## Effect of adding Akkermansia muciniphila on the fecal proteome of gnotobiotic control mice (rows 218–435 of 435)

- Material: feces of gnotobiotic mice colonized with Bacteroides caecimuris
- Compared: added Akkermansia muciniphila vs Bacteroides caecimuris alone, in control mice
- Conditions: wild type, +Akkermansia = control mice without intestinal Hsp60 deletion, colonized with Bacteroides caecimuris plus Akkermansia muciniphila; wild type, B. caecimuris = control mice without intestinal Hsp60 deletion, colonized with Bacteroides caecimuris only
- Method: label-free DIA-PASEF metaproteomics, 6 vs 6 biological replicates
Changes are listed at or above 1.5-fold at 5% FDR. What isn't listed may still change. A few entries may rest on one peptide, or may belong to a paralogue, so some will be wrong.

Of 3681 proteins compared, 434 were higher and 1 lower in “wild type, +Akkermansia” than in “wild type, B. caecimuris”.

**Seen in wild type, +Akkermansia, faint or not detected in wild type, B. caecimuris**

| gene | name | replicates detected |
| --- | --- | --- |
| Amuc_0631 | assimilatory sulfite reductase (NADPH) | 6/6 |
| purL | Phosphoribosylformylglycinamidine synthase subunit PurL | 6/6 |
| Amuc_0235 | Alpha-glucan phosphorylase | 6/6 |
| nusG | Transcription termination/antitermination protein NusG | 6/6 |
| rpmJ | Large ribosomal subunit protein bL36 | 5/6 |
| Amuc_0990 | PEP-CTERM protein-sorting domain-containing protein | 5/6 |
| Amuc_0994 | 3-oxoacyl-[acyl-carrier-protein] reductase | 6/6 |
| Amuc_1039 | Outer membrane autotransporter barrel domain protein | 5/6 |
| prs | Ribose-phosphate pyrophosphokinase | 6/6 |
| Amuc_1631 | Carboxyl-terminal protease | 6/6 |
| nuoH | NADH-quinone oxidoreductase subunit H | 6/6 |
| pfkA | ATP-dependent 6-phosphofructokinase | 6/6 |
| metK | S-adenosylmethionine synthase | 6/6 |
| Amuc_1686 | Beta-galactosidase | 6/6 |
| Amuc_0148 | Saccharopine dehydrogenase | 6/6 |
| rpmC | Large ribosomal subunit protein uL29 | 5/6 |
| Amuc_1995 | Tryptophanase | 6/6 |
| rpsH | Small ribosomal subunit protein uS8 | 6/6 |
| adk | Adenylate kinase | 6/6 |
| nuoB | NADH-quinone oxidoreductase subunit B | 6/6 |
| Amuc_0862 | Anaerobic ribonucleoside-triphosphate reductase | 6/6 |
| Amuc_2129 | Nickel-dependent hydrogenase large subunit | 6/6 |
| Amuc_0036 | YD repeat protein | 6/6 |
| Amuc_0155 | Phosphoglucomutase/phosphomannomutase alpha/beta/alpha domain I | 6/6 |
| Amuc_0543 | Tetratricopeptide repeat protein | 6/6 |
| Amuc_0127 | Transposase IS3/IS911 family protein | 6/6 |
| Amuc_0029 | NAD-dependent epimerase/dehydratase | 6/6 |
| nuoD | NADH-quinone oxidoreductase subunit D | 6/6 |
| gcvT | Aminomethyltransferase | 6/6 |
| Amuc_1439 | Organic solvent tolerance protein OstA-like protein | 6/6 |
| Amuc_0846 | alpha-L-fucosidase | 5/6 |
| Amuc_2046 | Phosphoesterase | 5/6 |
| Amuc_1026 | Peptidyl-prolyl cis-trans isomerase | 5/6 |
| Amuc_0533 | Uncharacterized protein | 5/6 |
| Amuc_0166 | Twitching motility protein | 6/6 |
| Amuc_1099 | Uncharacterized protein | 6/6 |
| secD | Multifunctional fusion protein | 6/6 |
| Amuc_0222 | Uncharacterized protein | 5/6 |
| Amuc_1032 | beta-N-acetylhexosaminidase | 6/6 |
| Amuc_0457 | Phosphoribosylformylglycinamidine cyclo-ligase | 6/6 |
| gltX | Glutamate--tRNA ligase | 6/6 |
| Amuc_1606 | Proton-translocating NADH-quinone oxidoreductase, chain L | 6/6 |
| Amuc_1586 | Type II secretion system protein E | 6/6 |
| lysS | Lysine--tRNA ligase | 6/6 |
| Amuc_1498 | Laccase domain-containing protein | 5/6 |
| Amuc_0531 | GreA/GreB family elongation factor | 6/6 |
| Amuc_2103 | Methionine--tRNA ligase | 6/6 |
| valS | Valine--tRNA ligase | 5/6 |
| Amuc_1638 | Type II and III secretion system protein | 6/6 |
| Amuc_2134 | DUF4870 domain-containing protein | 6/6 |
| ribBA | Riboflavin biosynthesis protein RibBA | 6/6 |
| Amuc_1443 | Tetratricopeptide repeat protein | 6/6 |
| Amuc_1608 | NADH-quinone oxidoreductase subunit J | 5/6 |
| ileS | Isoleucine--tRNA ligase | 6/6 |
| Amuc_0694 | HlyD family efflux transporter periplasmic adaptor subunit | 5/6 |
| Amuc_2137 | Nitroreductase | 5/6 |
| nuoN | NADH-quinone oxidoreductase subunit N | 5/6 |
| pyrG | CTP synthase | 6/6 |
| map | Methionine aminopeptidase | 6/6 |
| Amuc_0705 | D-3-phosphoglycerate dehydrogenase | 6/6 |
| Amuc_1266 | PEP-CTERM protein-sorting domain-containing protein | 6/6 |
| rbfA | Ribosome-binding factor A | 6/6 |
| Amuc_1063 | Ankyrin | 5/6 |
| Amuc_1650 | Acetolactate synthase | 6/6 |
| Amuc_0584 | Outer membrane autotransporter barrel domain protein | 5/6 |
| Amuc_1425 | Kelch repeat-containing protein | 6/6 |
| Amuc_1091 | Cytochrome-c peroxidase | 6/6 |
| Amuc_1970 | Vitamin B12-dependent ribonucleotide reductase | 6/6 |
| Amuc_1185 | LL-diaminopimelate aminotransferase | 6/6 |
| gpmA | 2,3-bisphosphoglycerate-dependent phosphoglycerate mutase | 5/6 |
| Amuc_0059 | ATPase AAA-2 domain protein | 6/6 |
| rpmF | Large ribosomal subunit protein bL32 | 6/6 |
| Amuc_0790 | O-acetylhomoserine/O-acetylserine sulfhydrylase | 6/6 |
| gcvP | Glycine dehydrogenase (decarboxylating) | 6/6 |
| Amuc_0022 | Lipolytic protein G-D-S-L family | 6/6 |
| Amuc_1605 | Proton-translocating NADH-quinone oxidoreductase, chain M | 6/6 |
| Amuc_1440 | Nitroreductase | 5/6 |
| Amuc_0676 | 3-deoxy-8-phosphooctulonate synthase | 6/6 |
| leuA | 2-isopropylmalate synthase | 5/6 |
| mreB | Cell shape-determining protein MreB | 6/6 |
| asd | Aspartate-semialdehyde dehydrogenase | 5/6 |
| Amuc_2042 | Transporter, hydrophobe/amphiphile efflux-1 (HAE1) family | 6/6 |
| Amuc_1769 | Non-specific serine/threonine protein kinase | 5/6 |
| Amuc_0094 | Small ribosomal subunit protein bS18 | 5/6 |
| thiE | Thiamine-phosphate synthase | 6/6 |
| pheT | Phenylalanine--tRNA ligase beta subunit | 6/6 |
| Amuc_0111 | Dihydroorotase, multifunctional complex type | 6/6 |
| secA | Protein translocase subunit SecA | 6/6 |
| Amuc_0539 | Glycoside hydrolase family 2 sugar binding | 6/6 |
| Amuc_1327 | 3-oxoacyl-[acyl-carrier-protein] synthase 2 | 5/6 |
| Amuc_1569 | Uncharacterized protein | 6/6 |
| hisG | ATP phosphoribosyltransferase | 6/6 |
| Amuc_1124 | Terpene cyclase/mutase family protein | 6/6 |
| Amuc_1100 | Uncharacterized protein | 5/6 |
| Amuc_0856 | YidE/YbjL duplication | 6/6 |
| Amuc_0803 | Coagulation factor 5/8 type domain protein | 6/6 |
| Amuc_0121 | Sulfatase | 6/6 |
| Amuc_0724 | Glucan endo-1,3-beta-D-glucosidase | 5/6 |
| Amuc_1263 | Probable nicotinate-nucleotide pyrophosphorylase [carboxylating] | 5/6 |
| Amuc_0823 | Lipid A deacylase LpxR family protein | 5/6 |
| hisI | Phosphoribosyl-AMP cyclohydrolase | 6/6 |
| Amuc_1524 | Prepilin-type N-terminal cleavage/methylation domain-containing protein | 6/6 |
| Amuc_0530 | Transketolase | 6/6 |
| Amuc_1770 | Transcriptional regulator, AsnC family | 5/6 |
| Amuc_0025 | Tetratricopeptide TPR_2 repeat protein | 5/6 |
| lysA | Diaminopimelate decarboxylase | 6/6 |
| Amuc_0174 | Uncharacterized protein | 5/6 |
| Amuc_0967 | RNP-1 like RNA-binding protein | 5/6 |
| Amuc_1588 | YlbF family regulator | 6/6 |
| Amuc_0627 | Peptidase M60 domain-containing protein | 6/6 |
| Amuc_1500 | Polysaccharide deacetylase | 6/6 |
| Amuc_1531 | Anthranilate synthase | 6/6 |
| Amuc_1079 | L-aspartate oxidase | 5/6 |
| purD | Phosphoribosylamine--glycine ligase | 5/6 |
| infC | Translation initiation factor IF-3 | 5/6 |
| infB | Translation initiation factor IF-2 | 6/6 |
| Amuc_1438 | Glycosyl hydrolase family 98 putative carbohydrate binding module | 6/6 |
| Amuc_1833 | L-fucose transporter | 5/6 |
| Amuc_0691 | Thioredoxin | 6/6 |
| Amuc_2128 | Hydrogenase (NiFe) small subunit HydA | 6/6 |
| Amuc_1583 | Prepilin-type N-terminal cleavage/methylation domain-containing protein | 6/6 |
| Amuc_0988 | TatD-related deoxyribonuclease | 6/6 |
| fhs | Formate--tetrahydrofolate ligase | 6/6 |
| arcB | Ornithine carbamoyltransferase | 5/6 |
| Amuc_0738 | GMP synthase (glutamine-hydrolyzing) | 5/6 |
| cysS | Cysteine--tRNA ligase | 5/6 |
| dnaJ | Chaperone protein DnaJ | 6/6 |
| Amuc_1781 | ATPase associated with various cellular activities AAA_3 | 5/6 |
| Amuc_1591 | Cytidyltransferase-related domain protein | 5/6 |
| Amuc_1521 | site-specific DNA-methyltransferase (adenine-specific) | 6/6 |
| Amuc_1865 | MotA/TolQ/ExbB proton channel | 5/6 |
| Amuc_0541 | Ribonuclease G | 5/6 |
| Amuc_1397 | Histidine--tRNA ligase | 6/6 |
| Amuc_0458 | Glutamine amidotransferase class-II | 6/6 |
| Amuc_0887 | 2-oxoisovalerate dehydrogenase subunit alpha | 5/6 |
| argC | N-acetyl-gamma-glutamyl-phosphate reductase | 5/6 |
| leuS | Leucine--tRNA ligase | 6/6 |
| rpsL | Small ribosomal subunit protein uS12 | 5/6 |
| Amuc_1673 | Regulatory protein GntR HTH | 5/6 |
| Amuc_2106 | Malate dehydrogenase (Oxaloacetate-decarboxylating) (NADP(+)) | 6/6 |
| folD | Bifunctional protein FolD | 6/6 |
| Amuc_0709 | Probable transcriptional regulatory protein Amuc_0709 | 5/6 |
| Amuc_1489 | Guanylate kinase | 5/6 |
| Amuc_1320 | MscS Mechanosensitive ion channel | 5/6 |
| Amuc_1238 | MotA/TolQ/ExbB proton channel | 5/6 |
| Amuc_2041 | Efflux transporter, RND family, MFP subunit | 6/6 |
| grpE | Protein GrpE | 5/6 |
| Amuc_0744 | Phospho-2-dehydro-3-deoxyheptonate aldolase | 6/6 |
| ppk | Polyphosphate kinase | 5/6 |
| gyrB | DNA gyrase subunit B | 6/6 |
| Amuc_2102 | cysteine-S-conjugate beta-lyase | 6/6 |
| Amuc_0547 | Biopolymer transporter ExbD | 6/6 |
| Amuc_0908 | Peptidase M60 domain-containing protein | 5/6 |
| Amuc_0729 | Aminoglycoside phosphotransferase | 5/6 |
| Amuc_1420 | Glycoside hydrolase family 97 protein | 6/6 |
| Amuc_1220 | Alpha-N-acetylglucosaminidase | 6/6 |
| fcl | GDP-L-fucose synthase | 5/6 |
| Amuc_1714 | Histidinol dehydrogenase | 6/6 |
| pheS | Phenylalanine--tRNA ligase alpha subunit | 6/6 |
| Amuc_1755 | Sulfatase | 6/6 |
| serS | Serine--tRNA ligase | 6/6 |
| Amuc_1720 | AMP-dependent synthetase and ligase | 5/6 |
| obg | GTPase Obg | 6/6 |
| Amuc_0455 | Lipolytic protein G-D-S-L family | 5/6 |
| Amuc_1704 | Uncharacterized protein | 6/6 |
| Amuc_1182 | Sulfatase | 6/6 |
| Amuc_0771 | Beta-galactosidase | 5/6 |
| sigA | RNA polymerase sigma factor SigA | 6/6 |
| gatA | Glutamyl-tRNA(Gln) amidotransferase subunit A | 6/6 |
| ribH | 6,7-dimethyl-8-ribityllumazine synthase | 6/6 |
| Amuc_1703 | Ferritin | 5/6 |
| Amuc_0186 | Glycoside hydrolase family 95 | 5/6 |
| Amuc_1580 | nucleoside-diphosphate kinase | 5/6 |
| Amuc_0454 | Sialate O-acetylesterase domain-containing protein | 6/6 |
| Amuc_0904 | Aconitate hydratase | 6/6 |
| Amuc_1829 | Class II aldolase/adducin family protein | 6/6 |
| Amuc_1103 | Glutamyl aminopeptidase | 6/6 |
| Amuc_1504 | AMP nucleosidase | 6/6 |
| Amuc_1804 | Flavodoxin-like domain-containing protein | 5/6 |
| Amuc_1771 | Aminotransferase | 6/6 |
| leuB | 3-isopropylmalate dehydrogenase | 6/6 |
| thrS | Threonine--tRNA ligase | 6/6 |
| proS | Proline--tRNA ligase | 6/6 |
| glaB | Alpha-1,3-galactosidase B | 5/6 |
| mscL | Large-conductance mechanosensitive channel | 6/6 |
| Amuc_2119 | ATPase associated with various cellular activities AAA_3 | 5/6 |
| Amuc_1187 | Alpha-galactosidase | 6/6 |
| Amuc_1951 | NADH:flavin oxidoreductase/NADH oxidase | 6/6 |
| Amuc_2118 | Nitrilase/cyanide hydratase and apolipoprotein N-acyltransferase | 6/6 |
| Amuc_0476 | Uncharacterized protein | 6/6 |
| Amuc_0267 | DUF177 domain-containing protein | 5/6 |
| Amuc_1776 | TPR repeat-containing protein | 6/6 |
| Amuc_1599 | Uncharacterized protein | 5/6 |
| Amuc_1434 | DUF6268 domain-containing protein | 5/6 |
| Amuc_0214 | Thiamine pyrophosphate protein TPP binding domain protein | 6/6 |
| Amuc_0595 | Phospholipid/glycerol acyltransferase | 5/6 |
| Amuc_1741 | UTP--glucose-1-phosphate uridylyltransferase | 5/6 |
| Amuc_0220 | Transporter, hydrophobe/amphiphile efflux-1 (HAE1) family | 5/6 |
| Amuc_0563 | Prepilin-type N-terminal cleavage/methylation domain-containing protein | 6/6 |
| Amuc_0968 | Exopolysaccharide biosynthesis polyprenyl glycosylphosphotransferase | 5/6 |
| Amuc_1585 | Type II secretion system protein E | 6/6 |
| Amuc_0504 | DUF5069 domain-containing protein | 5/6 |
| kdsB | 3-deoxy-manno-octulosonate cytidylyltransferase | 5/6 |
| Amuc_1258 | Glutamine synthetase catalytic region | 6/6 |
| Amuc_1820 | KH domain protein | 6/6 |
| Amuc_1424 | Major facilitator superfamily MFS_1 | 6/6 |
| hisC | Histidinol-phosphate aminotransferase | 5/6 |
| rplP | Large ribosomal subunit protein uL16 | 5/6 |
| Amuc_1428 | Phosphate acetyltransferase | 6/6 |
| Amuc_1488 | YicC family protein | 6/6 |
| Amuc_1655 | Sulfatase | 5/6 |
| Amuc_0152 | Tubulin/FtsZ GTPase | 5/6 |
| Amuc_1624 | NfeD-like C-terminal domain-containing protein | 6/6 |
| murE | UDP-N-acetylmuramoyl-L-alanyl-D-glutamate--2,6-diaminopimelate ligase | 5/6 |
| ddl | D-alanine--D-alanine ligase | 5/6 |
| Amuc_1421 | non-specific serine/threonine protein kinase | 5/6 |
| Amuc_1774 | glycine--tRNA ligase | 5/6 |
| Amuc_0914 | Cupin 2 conserved barrel domain protein | 5/6 |